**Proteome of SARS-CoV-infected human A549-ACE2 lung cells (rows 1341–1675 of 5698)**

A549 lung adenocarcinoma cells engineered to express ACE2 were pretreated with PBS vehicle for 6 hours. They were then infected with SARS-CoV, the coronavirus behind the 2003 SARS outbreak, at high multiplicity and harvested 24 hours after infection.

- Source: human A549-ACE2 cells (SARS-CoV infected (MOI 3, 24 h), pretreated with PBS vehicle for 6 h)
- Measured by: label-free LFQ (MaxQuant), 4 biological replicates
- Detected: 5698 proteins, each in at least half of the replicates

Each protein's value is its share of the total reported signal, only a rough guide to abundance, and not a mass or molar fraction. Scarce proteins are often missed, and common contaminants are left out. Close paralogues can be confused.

rank	gene name	accession	name	amount (%)	detected in
1341	VPS16	Q9H269	Vacuolar protein sorting-associated protein 16 homolog	0.013	4/4
1342	CBX5	P45973	Chromobox protein homolog 5	0.013	4/4
1343	NAXE	Q8NCW5	NAD(P)H-hydrate epimerase	0.013	4/4
1344	NOC2L	Q9Y3T9	Nucleolar complex protein 2 homolog	0.013	4/4
1345	CPPED1	Q9BRF8	Serine/threonine-protein phosphatase CPPED1	0.013	4/4
1346	FXR1	P51114	RNA-binding protein FXR1	0.013	4/4
1347	USO1	O60763	General vesicular transport factor p115	0.013	4/4
1348	SCRN1	Q12765	Secernin-1	0.013	4/4
1349	COQ9	O75208	Ubiquinone biosynthesis protein COQ9, mitochondrial	0.013	4/4
1350	AK1	P00568	Adenylate kinase isoenzyme 1	0.013	4/4
1351	GTPBP4	Q9BZE4	GTP-binding protein 4	0.013	4/4
1352	AKR7A2	O43488	Aflatoxin B1 aldehyde reductase member 2	0.013	4/4
1353	TSFM	P43897	Elongation factor Ts, mitochondrial	0.013	4/4
1354	ADAR	P55265	Double-stranded RNA-specific adenosine deaminase	0.012	4/4
1355	B4GALT4	O60513	Beta-1,4-galactosyltransferase 4	0.012	4/4
1356	NDUFA5	Q16718	NADH dehydrogenase [ubiquinone] 1 alpha subcomplex subunit 5	0.012	4/4
1357	SLC25A11	Q02978	Mitochondrial 2-oxoglutarate/malate carrier protein	0.012	4/4
1358	PGM1	P36871	Phosphoglucomutase-1	0.012	4/4
1359	DDX54	Q8TDD1	ATP-dependent RNA helicase DDX54	0.012	4/4
1360	UMPS	P11172	Uridine 5'-monophosphate synthase	0.012	4/4
1361	DNM1L	O00429	Dynamin-1-like protein	0.012	4/4
1362	HDAC7	Q8WUI4	Histone deacetylase 7	0.012	4/4
1363	LANCL1	O43813	Glutathione S-transferase LANCL1	0.012	4/4
1364	ZC3HAV1	Q7Z2W4	Zinc finger CCCH-type antiviral protein 1	0.012	4/4
1365	CHD4	Q14839	Chromodomain-helicase-DNA-binding protein 4	0.012	4/4
1366	PTPRS	Q13332	Receptor-type tyrosine-protein phosphatase S	0.012	4/4
1367	NDUFS4	O43181	NADH dehydrogenase [ubiquinone] iron-sulfur protein 4, mitochondrial	0.012	4/4
1368	PPIF	P30405	Peptidyl-prolyl cis-trans isomerase F, mitochondrial	0.012	4/4
1369	IDH2	P48735	Isocitrate dehydrogenase [NADP], mitochondrial	0.012	4/4
1370	DECR1	Q16698	2,4-dienoyl-CoA reductase [(3E)-enoyl-CoA-producing], mitochondrial	0.012	4/4
1371	PRPS2	P11908	Ribose-phosphate pyrophosphokinase 2	0.012	4/4
1372	TRNT1	Q96Q11	CCA tRNA nucleotidyltransferase 1, mitochondrial	0.012	4/4
1373	TRIM25	Q14258	E3 ubiquitin/ISG15 ligase TRIM25	0.012	4/4
1374	PACSIN2	Q9UNF0	Protein kinase C and casein kinase substrate in neurons protein 2	0.012	4/4
1375	ESYT1	Q9BSJ8	Extended synaptotagmin-1	0.012	4/4
1376	TIPRL	O75663	TIP41-like protein	0.012	4/4
1377	TCOF1	Q13428	Treacle protein	0.012	4/4
1378	HYOU1	Q9Y4L1	Hypoxia up-regulated protein 1	0.012	4/4
1379	DDX24	Q9GZR7	ATP-dependent RNA helicase DDX24	0.012	4/4
1380	NAA50	Q9GZZ1	N-alpha-acetyltransferase 50	0.012	4/4
1381	AP2M1	Q96CW1	AP-2 complex subunit mu	0.012	4/4
1382	PFDN2	Q9UHV9	Prefoldin subunit 2	0.012	4/4
1383	PLOD2	O00469	Procollagen-lysine,2-oxoglutarate 5-dioxygenase 2	0.012	4/4
1384	CNP	P09543	2',3'-cyclic-nucleotide 3'-phosphodiesterase	0.012	4/4
1385	ACACA	Q13085	Acetyl-CoA carboxylase 1	0.012	4/4
1386	RPE	Q96AT9	Ribulose-phosphate 3-epimerase	0.012	4/4
1387	HSBP1	O75506	Heat shock factor-binding protein 1	0.012	4/4
1388	RECQL	P46063	ATP-dependent DNA helicase Q1	0.012	4/4
1389	ABCC1	P33527	Multidrug resistance-associated protein 1	0.012	4/4
1390	CARS1	P49589	Cysteine--tRNA ligase, cytoplasmic	0.012	4/4
1391	NDFIP1	Q9BT67	NEDD4 family-interacting protein 1	0.012	4/4
1392	CD2BP2	O95400	CD2 antigen cytoplasmic tail-binding protein 2	0.012	4/4
1393	RABGGTA	Q92696	Geranylgeranyl transferase type-2 subunit alpha	0.012	4/4
1394	GSTK1	Q9Y2Q3	Glutathione S-transferase kappa 1	0.012	4/4
1395	AP2A2	O94973	AP-2 complex subunit alpha-2	0.012	4/4
1396	GET3	O43681	ATPase GET3	0.012	4/4
1397	ACAT1	P24752	Acetyl-CoA acetyltransferase, mitochondrial	0.012	4/4
1398	DMAC1	Q96GE9	Distal membrane-arm assembly complex protein 1	0.012	4/4
1399	AKAP11	Q9UKA4	A-kinase anchor protein 11	0.012	4/4
1400	SEPTIN11	Q9NVA2	Septin-11	0.012	4/4
1401	ITM2B	Q9Y287	Integral membrane protein 2B	0.012	4/4
1402	ACIN1	Q9UKV3	Apoptotic chromatin condensation inducer in the nucleus	0.012	4/4
1403	GNAS	P63092	Guanine nucleotide-binding protein G(s) subunit alpha isoforms short	0.012	4/4
1404	NIFK	Q9BYG3	MKI67 FHA domain-interacting nucleolar phosphoprotein	0.012	4/4
1405	MT-CO1	P00395	Cytochrome c oxidase subunit 1	0.012	4/4
1406	PAWR	Q96IZ0	PRKC apoptosis WT1 regulator protein	0.012	4/4
1407	TCEA1	P23193	Transcription elongation factor A protein 1	0.012	4/4
1408	LONP1	P36776	Lon protease homolog, mitochondrial	0.012	4/4
1409	TMEM33	P57088	Transmembrane protein 33	0.012	4/4
1410	NAA10	P41227	N-alpha-acetyltransferase 10	0.012	4/4
1411	RBBP9	O75884	Serine hydrolase RBBP9	0.012	4/4
1412	TRIP6	Q15654	Thyroid receptor-interacting protein 6	0.012	4/4
1413	AP1M1	Q9BXS5	AP-1 complex subunit mu-1	0.012	4/4
1414	IGBP1	P78318	Immunoglobulin-binding protein 1	0.012	4/4
1415	CLIC4	Q9Y696	Chloride intracellular channel protein 4	0.012	4/4
1416	MSH6	P52701	DNA mismatch repair protein Msh6	0.012	4/4
1417	PPA2	Q9H2U2	Inorganic pyrophosphatase 2, mitochondrial	0.012	4/4
1418	PAIP1	Q9H074	Polyadenylate-binding protein-interacting protein 1	0.012	4/4
1419	TSPO	P30536	Translocator protein	0.012	4/4
1420	PDXDC1	Q6P996	Pyridoxal-dependent decarboxylase domain-containing protein 1	0.012	4/4
1421	COX20	Q5RI15	Cytochrome c oxidase assembly protein COX20, mitochondrial	0.012	4/4
1422	PMM2	O15305	Phosphomannomutase 2	0.012	4/4
1423	USP14	P54578	Ubiquitin carboxyl-terminal hydrolase 14	0.012	4/4
1424	RAB21	Q9UL25	Ras-related protein Rab-21	0.012	4/4
1425	TBCE	Q15813	Tubulin-specific chaperone E	0.012	4/4
1426	TIMM9	Q9Y5J7	Mitochondrial import inner membrane translocase subunit Tim9	0.012	4/4
1427	NSF	P46459	Vesicle-fusing ATPase	0.012	4/4
1428	FAM98A	Q8NCA5	Protein FAM98A	0.012	4/4
1429	FKBP9	O95302	Peptidyl-prolyl cis-trans isomerase FKBP9	0.012	4/4
1430	NLN	Q9BYT8	Neurolysin, mitochondrial	0.012	4/4
1431	LARP1	Q6PKG0	La-related protein 1	0.012	4/4
1432	SGTA	O43765	Small glutamine-rich tetratricopeptide repeat-containing protein alpha	0.012	4/4
1433	CPOX	P36551	Oxygen-dependent coproporphyrinogen-III oxidase, mitochondrial	0.012	4/4
1434	PNN	Q9H307	Pinin	0.012	4/4
1435	ATP2B1	P20020	Plasma membrane calcium-transporting ATPase 1	0.012	4/4
1436	SNX1	Q13596	Sorting nexin-1	0.012	4/4
1437	SPPL2A	Q8TCT8	Signal peptide peptidase-like 2A	0.012	4/4
1438	MTX1	Q13505	Metaxin-1	0.012	4/4
1439	NIPSNAP2	O75323	Protein NipSnap homolog 2	0.012	4/4
1440	PPP2R2A	P63151	Serine/threonine-protein phosphatase 2A 55 kDa regulatory subunit B alpha isoform	0.012	4/4
1441	NDUFA13	Q9P0J0	NADH dehydrogenase [ubiquinone] 1 alpha subcomplex subunit 13	0.012	4/4
1442	EIF2AK2	P19525	Interferon-induced, double-stranded RNA-activated protein kinase	0.012	4/4
1443	VPS52	Q8N1B4	Vacuolar protein sorting-associated protein 52 homolog	0.012	4/4
1444	BCL2L2	Q92843	Bcl-2-like protein 2	0.012	4/4
1445	SUGT1	Q9Y2Z0	Protein SGT1 homolog	0.012	4/4
1446	SNRPE	P62304	Small nuclear ribonucleoprotein E	0.012	4/4
1447	CDS2	O95674	Phosphatidate cytidylyltransferase 2	0.012	4/4
1448	DPP9	Q86TI2	Dipeptidyl peptidase 9	0.012	4/4
1449	NCOA4	Q13772	Nuclear receptor coactivator 4	0.012	4/4
1450	USP9X	Q93008	Ubiquitin carboxyl-terminal hydrolase 9X	0.012	4/4
1451	SEC24C	P53992	Protein transport protein Sec24C	0.012	4/4
1452	ABCB6	Q9NP58	ATP-binding cassette sub-family B member 6	0.012	4/4
1453	UBE2S	Q16763	Ubiquitin-conjugating enzyme E2 S	0.012	4/4
1454	GORASP2	Q9H8Y8	Golgi reassembly-stacking protein 2	0.012	4/4
1455	DAD1	P61803	Dolichyl-diphosphooligosaccharide--protein glycosyltransferase subunit DAD1	0.011	4/4
1456	HSD17B4	P51659	Peroxisomal multifunctional enzyme type 2	0.011	4/4
1457	CCDC124	Q96CT7	Coiled-coil domain-containing protein 124	0.011	4/4
1458	GATD3	P0DPI2	Glutamine amidotransferase-like class 1 domain-containing protein 3, mitochondrial	0.011	4/4
1459	ATP1B3	P54709	Sodium/potassium-transporting ATPase subunit beta-3	0.011	4/4
1460	CRYBG3	Q68DQ2	Very large A-kinase anchor protein	0.011	4/4
1461	U2SURP	O15042	U2 snRNP-associated SURP motif-containing protein	0.011	4/4
1462	RRP12	Q5JTH9	RRP12-like protein	0.011	4/4
1463	LAMP1	P11279	Lysosome-associated membrane glycoprotein 1	0.011	4/4
1464	EPB41L1	Q9H4G0	Band 4.1-like protein 1	0.011	4/4
1465	LYAR	Q9NX58	Cell growth-regulating nucleolar protein	0.011	4/4
1466	DRG1	Q9Y295	Developmentally-regulated GTP-binding protein 1	0.011	4/4
1467	CARS2	Q9HA77	Probable cysteine--tRNA ligase, mitochondrial	0.011	4/4
1468	MOGS	Q13724	Mannosyl-oligosaccharide glucosidase	0.011	4/4
1469	PTP4A2	Q12974	Protein tyrosine phosphatase type IVA 2	0.011	4/4
1470	GRID2	O43424	Glutamate receptor ionotropic, delta-2	0.011	4/4
1471	UBQLN4	Q9NRR5	Ubiquilin-4	0.011	4/4
1472	IKBIP	Q70UQ0	Inhibitor of nuclear factor kappa-B kinase-interacting protein	0.011	4/4
1473	MYH10	P35580	Myosin-10	0.011	4/4
1474	ATG5	Q9H1Y0	Autophagy protein 5	0.011	4/4
1475	DNAJA3	Q96EY1	DnaJ homolog subfamily A member 3, mitochondrial	0.011	4/4
1476	AP1G1	O43747	AP-1 complex subunit gamma-1	0.011	4/4
1477	YKT6	O15498	Synaptobrevin homolog YKT6	0.011	4/4
1478	ABHD14B	Q96IU4	Putative protein-lysine deacylase ABHD14B	0.011	4/4
1479	SRRM1	Q8IYB3	Serine/arginine repetitive matrix protein 1	0.011	4/4
1480	SRSF9	Q13242	Serine/arginine-rich splicing factor 9	0.011	4/4
1481	CALCOCO2	Q13137	Calcium-binding and coiled-coil domain-containing protein 2	0.011	4/4
1482	SLC4A2	P04920	Anion exchange protein 2	0.011	4/4
1483	PIN1	Q13526	Peptidyl-prolyl cis-trans isomerase NIMA-interacting 1	0.011	4/4
1484	TMEM214	Q6NUQ4	Transmembrane protein 214	0.011	4/4
1485	PSMD14	O00487	26S proteasome non-ATPase regulatory subunit 14	0.011	4/4
1486	WDR12	Q9GZL7	Ribosome biogenesis protein WDR12	0.011	4/4
1487	SULT1A3/SULT1A4	P0DMM9	Sulfotransferase 1A3	0.011	4/4
1488	NIT2	Q9NQR4	Omega-amidase NIT2	0.011	4/4
1489	HSPBP1	Q9NZL4	Hsp70-binding protein 1	0.011	4/4
1490	NDRG3	Q9UGV2	Protein NDRG3	0.011	4/4
1491	FAM136A	Q96C01	Protein FAM136A	0.011	4/4
1492	AP3B1	O00203	AP-3 complex subunit beta-1	0.011	4/4
1493	KLC1	Q07866	Kinesin light chain 1	0.011	4/4
1494	ADPGK	Q9BRR6	ADP-dependent glucokinase	0.011	4/4
1495	DAP3	P51398	Small ribosomal subunit protein mS29	0.011	4/4
1496	SLC2A6	Q9UGQ3	Solute carrier family 2, facilitated glucose transporter member 6	0.011	4/4
1497	NPC1	O15118	NPC intracellular cholesterol transporter 1	0.011	4/4
1498	UPP1	Q16831	Uridine phosphorylase 1	0.011	4/4
1499	LAP3	P28838	Cytosol aminopeptidase	0.011	4/4
1500	MRPL14	Q6P1L8	Large ribosomal subunit protein uL14m	0.011	4/4
1501	SARNP	P82979	SAP domain-containing ribonucleoprotein	0.011	4/4
1502	S100A3	P33764	Protein S100-A3	0.011	4/4
1503	LARS1	Q9P2J5	Leucine--tRNA ligase, cytoplasmic	0.011	4/4
1504	SRM	P19623	Spermidine synthase	0.011	4/4
1505	OGDH	Q02218	2-oxoglutarate dehydrogenase complex component E1	0.011	4/4
1506	ARL3	P36405	ADP-ribosylation factor-like protein 3	0.011	4/4
1507	OXLD1	Q5BKU9	Oxidoreductase-like domain-containing protein 1	0.011	4/4
1508	MEMO1	Q9Y316	Protein MEMO1	0.011	4/4
1509	NUBP2	Q9Y5Y2	Cytosolic Fe-S cluster assembly factor NUBP2	0.011	4/4
1510	FAM114A1	Q8IWE2	Protein NOXP20	0.011	4/4
1511	MAT2B	Q9NZL9	Methionine adenosyltransferase 2 subunit beta	0.011	4/4
1512	SF3A2	Q15428	Splicing factor 3A subunit 2	0.011	4/4
1513	SLC30A1	Q9Y6M5	Proton-coupled zinc antiporter SLC30A1	0.011	4/4
1514	MOB1A/MOB1B	Q9H8S9	MOB kinase activator 1A	0.011	4/4
1515	RFC5	P40937	Replication factor C subunit 5	0.011	4/4
1516	ISG20L2	Q9H9L3	Interferon-stimulated 20 kDa exonuclease-like 2	0.011	4/4
1517	SMC1A	Q14683	Structural maintenance of chromosomes protein 1A	0.011	4/4
1518	YIPF5	Q969M3	Protein YIPF5	0.011	4/4
1519	GULP1	Q9UBP9	PTB domain-containing engulfment adapter protein 1	0.011	4/4
1520	AP2A1	O95782	AP-2 complex subunit alpha-1	0.011	4/4
1521	KPNA3	O00505	Importin subunit alpha-4	0.011	4/4
1522	LAGE3	Q14657	EKC/KEOPS complex subunit LAGE3	0.011	4/4
1523	ELAC2	Q9BQ52	Zinc phosphodiesterase ELAC protein 2	0.011	4/4
1524	THUMPD1	Q9NXG2	THUMP domain-containing protein 1	0.011	4/4
1525	ABCF1	Q8NE71	ATP-binding cassette sub-family F member 1	0.011	4/4
1526	POFUT1	Q9H488	GDP-fucose protein O-fucosyltransferase 1	0.011	4/4
1527	LYPLA2	O95372	Acyl-protein thioesterase 2	0.011	4/4
1528	PUS7	Q96PZ0	Pseudouridylate synthase 7 homolog	0.011	4/4
1529	PAK4	O96013	Serine/threonine-protein kinase PAK 4	0.011	4/4
1530	DNAJC7	Q99615	DnaJ homolog subfamily C member 7	0.011	4/4
1531	PSPC1	Q8WXF1	Paraspeckle component 1	0.011	4/4
1532	RTN1	Q16799	Reticulon-1	0.011	4/4
1533	PITPNM1	O00562	Membrane-associated phosphatidylinositol transfer protein 1	0.011	3/4
1534	UBTF	P17480	Nucleolar transcription factor 1	0.011	4/4
1535	ACAA2	P42765	3-ketoacyl-CoA thiolase, mitochondrial	0.011	4/4
1536	SEC23IP	Q9Y6Y8	SEC23-interacting protein	0.011	4/4
1537	HPCAL1	P37235	Hippocalcin-like protein 1	0.011	4/4
1538	HIBADH	P31937	3-hydroxyisobutyrate dehydrogenase, mitochondrial	0.011	4/4
1539	MPST	P25325	3-mercaptopyruvate sulfurtransferase	0.011	4/4
1540	ACTBL2	Q562R1	Beta-actin-like protein 2	0.011	4/4
1541	NCAPG	Q9BPX3	Condensin complex subunit 3	0.011	4/4
1542	TOR1AIP2	Q8NFQ8	Torsin-1A-interacting protein 2	0.011	4/4
1543	PRKAR1A	P10644	cAMP-dependent protein kinase type I-alpha regulatory subunit	0.011	4/4
1544	SNX5	Q9Y5X3	Sorting nexin-5	0.011	4/4
1545	TIMM10	P62072	Mitochondrial import inner membrane translocase subunit Tim10	0.011	4/4
1546	ITGB5	P18084	Integrin beta-5	0.011	4/4
1547	TESC	Q96BS2	Calcineurin B homologous protein 3	0.011	4/4
1548	ECI1	P42126	Enoyl-CoA delta isomerase 1, mitochondrial	0.01	4/4
1549	NCEH1	Q6PIU2	Neutral cholesterol ester hydrolase 1	0.01	4/4
1550	DCBLD1	Q8N8Z6	Discoidin, CUB and LCCL domain-containing protein 1	0.01	4/4
1551	TRRAP	Q9Y4A5	Transformation/transcription domain-associated protein	0.01	4/4
1552	HMOX2	P30519	Heme oxygenase 2	0.01	4/4
1553	NSUN2	Q08J23	RNA cytosine C(5)-methyltransferase NSUN2	0.01	4/4
1554	NIP7	Q9Y221	60S ribosome subunit biogenesis protein NIP7 homolog	0.01	4/4
1555	USP39	Q53GS9	Ubiquitin carboxyl-terminal hydrolase 39	0.01	4/4
1556	MRPS7	Q9Y2R9	Small ribosomal subunit protein uS7m	0.01	4/4
1557	TMEM14C	Q9P0S9	Transmembrane protein 14C	0.01	3/4
1558	CUTA	O60888	Protein CutA	0.01	4/4
1559	PTRH2	Q9Y3E5	Peptidyl-tRNA hydrolase 2, mitochondrial	0.01	4/4
1560	UGGT1	Q9NYU2	UDP-glucose:glycoprotein glucosyltransferase 1	0.01	4/4
1561	VPS4A	Q9UN37	Vacuolar protein sorting-associated protein 4A	0.01	4/4
1562	CPNE1	Q99829	Copine-1	0.01	4/4
1563	ATP5PF	P18859	ATP synthase peripheral stalk subunit F6, mitochondrial	0.01	4/4
1564	NUP98	P52948	Nuclear pore complex protein Nup98-Nup96	0.01	4/4
1565	DHRS7	Q9Y394	Dehydrogenase/reductase SDR family member 7	0.01	4/4
1566	NRP1	O14786	Neuropilin-1	0.01	4/4
1567	NPLOC4	Q8TAT6	Nuclear protein localization protein 4 homolog	0.01	4/4
1568	OAT	P04181	Ornithine aminotransferase, mitochondrial	0.01	4/4
1569	SRSF10	O75494	Serine/arginine-rich splicing factor 10	0.01	4/4
1570	SCP2	P22307	Sterol carrier protein 2	0.01	4/4
1571	MYG1	Q9HB07	MYG1 exonuclease	0.01	4/4
1572	FAM120A	Q9NZB2	Constitutive coactivator of PPAR-gamma-like protein 1	0.01	4/4
1573	RBM39	Q14498	RNA-binding protein 39	0.01	4/4
1574	IPO9	Q96P70	Importin-9	0.01	4/4
1575	SLC16A1	P53985	Monocarboxylate transporter 1	0.01	4/4
1576	LIN7A	O14910	Protein lin-7 homolog A	0.01	4/4
1577	ACTL6A	O96019	Actin-like protein 6A	0.01	4/4
1578	NHERF1	O14745	Na(+)/H(+) exchange regulatory cofactor NHE-RF1	0.01	4/4
1579	SOAT1	P35610	Sterol O-acyltransferase 1	0.01	4/4
1580	AASDHPPT	Q9NRN7	L-aminoadipate-semialdehyde dehydrogenase-phosphopantetheinyl transferase	0.01	4/4
1581	PTBP3	O95758	Polypyrimidine tract-binding protein 3	0.01	4/4
1582	HGS	O14964	Hepatocyte growth factor-regulated tyrosine kinase substrate	0.01	4/4
1583	TOMM22	Q9NS69	Mitochondrial import receptor subunit TOM22 homolog	0.01	4/4
1584	TPM2	P07951	Tropomyosin beta chain	0.01	4/4
1585	SRSF11	Q05519	Serine/arginine-rich splicing factor 11	0.01	4/4
1586	NOC4L	Q9BVI4	Nucleolar complex protein 4 homolog	0.01	4/4
1587	WDR18	Q9BV38	WD repeat-containing protein 18	0.01	4/4
1588	OGT	O15294	UDP-N-acetylglucosamine--peptide N-acetylglucosaminyltransferase 110 kDa subunit	0.01	4/4
1589	MMGT1	Q8N4V1	ER membrane protein complex subunit 5	0.01	4/4
1590	DDX19A/DDX19B	Q9NUU7	ATP-dependent RNA helicase DDX19A	0.01	4/4
1591	DIABLO	Q9NR28	Diablo IAP-binding mitochondrial protein	0.01	4/4
1592	SMYD5	Q6GMV2	Protein-lysine N-trimethyltransferase SMYD5	0.01	4/4
1593	RAB35	Q15286	Ras-related protein Rab-35	0.01	4/4
1594	PGAM5	Q96HS1	Serine/threonine-protein phosphatase PGAM5, mitochondrial	0.01	4/4
1595	PFKL	P17858	ATP-dependent 6-phosphofructokinase, liver type	0.01	4/4
1596	CHP1	Q99653	Calcineurin B homologous protein 1	0.01	4/4
1597	YTHDF3	Q7Z739	YTH domain-containing family protein 3	0.01	4/4
1598	DNAJC8	O75937	DnaJ homolog subfamily C member 8	0.01	4/4
1599	RER1	O15258	Protein RER1	0.01	4/4
1600	PTPN12	Q05209	Tyrosine-protein phosphatase non-receptor type 12	0.01	4/4
1601	NUP35	Q8NFH5	Nucleoporin NUP35	0.01	4/4
1602	TBL2	Q9Y4P3	Transducin beta-like protein 2	0.01	4/4
1603	CHTOP	Q9Y3Y2	Chromatin target of PRMT1 protein	0.01	4/4
1604	CREBBP	Q92793	CREB-binding protein	0.01	4/4
1605	MTA2	O94776	Metastasis-associated protein MTA2	0.01	4/4
1606	UCHL3	P15374	Ubiquitin carboxyl-terminal hydrolase isozyme L3	0.01	4/4
1607	ACOT9	Q9Y305	Acyl-coenzyme A thioesterase 9, mitochondrial	0.01	4/4
1608	TTN	Q8WZ42	Titin	0.01	4/4
1609	DEK	P35659	Protein DEK	0.01	4/4
1610	TSPAN3	O60637	Tetraspanin-3	0.01	4/4
1611	ALDH7A1	P49419	Alpha-aminoadipic semialdehyde dehydrogenase	0.01	4/4
1612	SFXN3	Q9BWM7	Sideroflexin-3	0.01	4/4
1613	GIGYF2	Q6Y7W6	GRB10-interacting GYF protein 2	0.01	4/4
1614	CHERP	Q8IWX8	Calcium homeostasis endoplasmic reticulum protein	0.01	4/4
1615	NOC3L	Q8WTT2	Nucleolar complex protein 3 homolog	0.01	4/4
1616	TOMM5	Q8N4H5	Mitochondrial import receptor subunit TOM5 homolog	0.01	4/4
1617	TXN2	Q99757	Thioredoxin, mitochondrial	0.0099	4/4
1618	DDX23	Q9BUQ8	Probable ATP-dependent RNA helicase DDX23	0.0099	4/4
1619	RBM10	P98175	RNA-binding protein 10	0.0099	4/4
1620	COLGALT1	Q8NBJ5	Procollagen galactosyltransferase 1	0.0099	4/4
1621	DNM2	P50570	Dynamin-2	0.0099	4/4
1622	MAP2K1	Q02750	Dual specificity mitogen-activated protein kinase kinase 1	0.0099	4/4
1623	LLGL1	Q15334	Lethal(2) giant larvae protein homolog 1	0.0099	4/4
1624	PFDN6	O15212	Prefoldin subunit 6	0.0099	4/4
1625	GFM1	Q96RP9	Elongation factor G, mitochondrial	0.0099	4/4
1626	HMGN4	O00479	High mobility group nucleosome-binding domain-containing protein 4	0.0099	4/4
1627	ATP5MK	Q96IX5	ATP synthase F(0) complex subunit k, mitochondrial	0.0099	4/4
1628	SDHA	P31040	Succinate dehydrogenase [ubiquinone] flavoprotein subunit, mitochondrial	0.0099	4/4
1629	HDGFL2	Q7Z4V5	Hepatoma-derived growth factor-related protein 2	0.0099	4/4
1630	GLRX5	Q86SX6	Glutaredoxin-related protein 5, mitochondrial	0.0099	4/4
1631	BLTP3A	Q6BDS2	Bridge-like lipid transfer protein family member 3A	0.0099	3/4
1632	PFDN5	Q99471	Prefoldin subunit 5	0.0098	4/4
1633	DIAPH1	O60610	Protein diaphanous homolog 1	0.0098	4/4
1634	CIT	O14578	Citron Rho-interacting kinase	0.0098	4/4
1635	PIN4	Q9Y237	Peptidyl-prolyl cis-trans isomerase NIMA-interacting 4	0.0098	4/4
1636	TRIP13	Q15645	Pachytene checkpoint protein 2 homolog	0.0098	4/4
1637	SEC23B	Q15437	Protein transport protein Sec23B	0.0098	4/4
1638	NENF	Q9UMX5	Neudesin	0.0098	4/4
1639	TIMM13	Q9Y5L4	Mitochondrial import inner membrane translocase subunit Tim13	0.0098	4/4
1640	SLC2A3/SLC2A14	P11169	Solute carrier family 2, facilitated glucose transporter member 3	0.0098	4/4
1641	COPS5	Q92905	COP9 signalosome complex subunit 5	0.0097	4/4
1642	UBE2Z	Q9H832	Ubiquitin-conjugating enzyme E2 Z	0.0097	4/4
1643	MAPK1	P28482	Mitogen-activated protein kinase 1	0.0097	4/4
1644	BPTF	Q12830	Nucleosome-remodeling factor subunit BPTF	0.0097	4/4
1645	HMGN1	P05114	Non-histone chromosomal protein HMG-14	0.0097	4/4
1646	HEATR1	Q9H583	HEAT repeat-containing protein 1	0.0097	4/4
1647	EDEM3	Q9BZQ6	ER degradation-enhancing alpha-mannosidase-like protein 3	0.0097	4/4
1648	CLU	P10909	Clusterin	0.0097	4/4
1649	MRPS30	Q9NP92	Large ribosomal subunit protein mL65	0.0097	4/4
1650	SYAP1	Q96A49	Synapse-associated protein 1	0.0096	4/4
1651	COPS2	P61201	COP9 signalosome complex subunit 2	0.0096	4/4
1652	NCAPH	Q15003	Condensin complex subunit 2	0.0096	4/4
1653	TFAM	Q00059	Transcription factor A, mitochondrial	0.0096	4/4
1654	DDRGK1	Q96HY6	DDRGK domain-containing protein 1	0.0096	4/4
1655	POTEE/POTEF/POTEI	Q6S8J3	POTE ankyrin domain family member E	0.0096	4/4
1656	PLS1	Q14651	Plastin-1	0.0096	4/4
1657	MTDH	Q86UE4	Protein LYRIC	0.0096	4/4
1658	PYM1	Q9BRP8	Partner of Y14 and mago	0.0096	4/4
1659	SMC4	Q9NTJ3	Structural maintenance of chromosomes protein 4	0.0096	4/4
1660	BTF3L4	Q96K17	Transcription factor BTF3 homolog 4	0.0095	4/4
1661	PDCD10	Q9BUL8	Programmed cell death protein 10	0.0095	4/4
1662	TIAL1	Q01085	Nucleolysin TIAR	0.0095	4/4
1663	COPS8	Q99627	COP9 signalosome complex subunit 8	0.0095	4/4
1664	MPHOSPH10	O00566	U3 small nucleolar ribonucleoprotein protein MPP10	0.0095	4/4
1665	MBNL1	Q9NR56	Muscleblind-like protein 1	0.0095	4/4
1666	ATP5IF1	Q9UII2	ATPase inhibitor, mitochondrial	0.0095	4/4
1667	MRPS11	P82912	Small ribosomal subunit protein uS11m	0.0095	4/4
1668	POLDIP2	Q9Y2S7	Polymerase delta-interacting protein 2	0.0095	4/4
1669	FTSJ3	Q8IY81	pre-rRNA 2'-O-ribose RNA methyltransferase FTSJ3	0.0095	4/4
1670	NFU1	Q9UMS0	NFU1 iron-sulfur cluster scaffold homolog, mitochondrial	0.0095	4/4
1671	CZIB	Q9NWV4	CXXC motif containing zinc binding protein	0.0095	4/4
1672	PCCB	P05166	Propionyl-CoA carboxylase beta chain, mitochondrial	0.0095	4/4
1673	ENOPH1	Q9UHY7	Enolase-phosphatase E1	0.0095	4/4
1674	DYNLRB1	Q9NP97	Dynein light chain roadblock-type 1	0.0094	4/4
1675	RAB32	Q13637	Ras-related protein Rab-32	0.0094	4/4